Mus musculus Hrh4 – Histamine H4 receptor

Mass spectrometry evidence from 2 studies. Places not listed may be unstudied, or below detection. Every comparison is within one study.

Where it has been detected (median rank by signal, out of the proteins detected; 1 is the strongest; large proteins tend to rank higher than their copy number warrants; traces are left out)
  blood basophils | no. 2200 of 3700 (1 study)

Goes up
  IL-4 vs untreated — cultured primary mouse mast cells — 3.7× (n=4)
  IgE and IL-4 vs untreated — cultured primary mouse mast cells — 4.8× (n=4)
  IL-4 and IL-33 vs untreated — cultured primary mouse mast cells — 3.1× (n=4)
  IgE, IL-4 and IL-33 vs untreated — cultured primary mouse mast cells — 3× (n=4)